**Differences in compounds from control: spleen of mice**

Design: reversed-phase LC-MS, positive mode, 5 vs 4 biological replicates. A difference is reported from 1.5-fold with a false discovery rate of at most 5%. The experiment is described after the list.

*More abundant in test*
metabolite,fold
Kynurenine,2.7-fold
gamma-Glutamylalanine,2.5-fold
Cystine,2.1-fold
Phenylalanine,2-fold
Histidine,1.9-fold
Arginine,1.9-fold
Lysine,1.8-fold
Putrescine,1.8-fold
Indole,1.8-fold
Cysteine,1.7-fold
Tryptophan,1.7-fold
Serine,1.7-fold
Argininosuccinic acid,1.7-fold
Isoleucine,1.7-fold
Allantoic acid,1.7-fold
CAR 14:0;OH,1.5-fold

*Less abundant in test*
metabolite,fold
Dimethylglycine,6-fold
Cytosine,4-fold
CAR 4:0,3.9-fold
Aspartic acid,3.2-fold
Acetylcholine,2.9-fold
5'-Methylthioadenosine,2.8-fold
CAR 10:0,2.7-fold
Adenine,2.7-fold
CAR 6:0,2.7-fold
Glutamic acid,2.6-fold
Adenosine,2.6-fold
CAR 8:0,2.6-fold
Carnitine,2.6-fold
AMP,2.6-fold
Cytidine,2.4-fold
CAR 8:1,2.3-fold
CAR 2:0,2-fold
Phosphoserine,1.9-fold

The two groups: 11 Gy irradiation vs not irradiated, both saline-infused. Saline-infused mice were left unirradiated or given 11 Gy of caesium-137 gamma radiation in two fractions three hours apart, a dose well above the lethal threshold for mice without marrow rescue. Spleens were collected four days later for LC-MS metabolomics.

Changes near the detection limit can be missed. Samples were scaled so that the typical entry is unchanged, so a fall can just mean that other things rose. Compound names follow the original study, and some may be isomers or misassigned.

Kynurenine, cystine, gamma-glutamylalanine, several amino acids including arginine, and the polyamine putrescine are higher. Adenine, adenosine, AMP and 5'-methylthioadenosine fall alongside short- and medium-chain acylcarnitines and dimethylglycine, with loss of lymphoid cells a likely contributor.